Rattus norvegicus Heatr5b HEAT repeat-containing protein 5B

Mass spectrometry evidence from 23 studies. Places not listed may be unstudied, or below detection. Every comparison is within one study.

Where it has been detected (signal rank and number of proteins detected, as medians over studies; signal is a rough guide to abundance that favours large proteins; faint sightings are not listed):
  INS-1E cells; #1500 of 10000 (1 study)
  neurointermediate lobe of pituitary; #2100 of 7400 (2 studies, 1500 to 2800)
  spinal cord; #2200 of 6700 (2 studies, 1300 to 3200)
  spermatocytes; #2000 of 4300 (1 study)
  prostate; #2100 of 3900 (1 study)
  neocortex; #2000 of 3300 (1 study)
  spermatids; #2300 of 4200 (1 study)
  hippocampus; #3100 of 6800 (4 studies, 2600 to 4500)
  kidney; #3500 of 7600 (2 studies, 3200 to 3800)
  INS-1 cells; #3100 of 5000 (1 study)
  frontal cortex; #3300 of 5800 (2 studies)
  cultured neuronal cells; #3500 of 6300 (1 study)
  cortical neurons; #3200 of 4700 (1 study)
  heart primordium; #4100 of 7200 (1 study)
  nucleus accumbens; #3800 of 5900 (2 studies, 2900 to 4600)
  NR8383 cells; #3900 of 6000 (1 study)
  kidney tubules; #3900 of 5900 (1 study)
  primitive heart tube; #4700 of 7100 (1 study)

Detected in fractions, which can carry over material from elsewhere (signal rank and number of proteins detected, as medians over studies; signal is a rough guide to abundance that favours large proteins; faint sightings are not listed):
  INS-1E cells, cytoplasm; #800 of 6800 (1 study)
  INS-1E cells, nucleus; #2200 of 9300 (1 study)
  INS-1E cells, membranes; #2600 of 9300 (1 study)

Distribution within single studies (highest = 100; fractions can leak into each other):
  fractions of INS-1E cells: cytoplasm 100, whole 39, nucleus 23, membranes 17

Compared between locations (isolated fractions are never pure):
  Rattus norvegicus INS-1E cells | cytoplasm vs total lysate | 2-fold higher (n=3)
  Rattus norvegicus INS-1E cells | membrane fraction vs total lysate | 2.7-fold lower (n=3)
  Rattus norvegicus INS-1E cells | nucleus vs total lysate | 1.6-fold lower (n=3)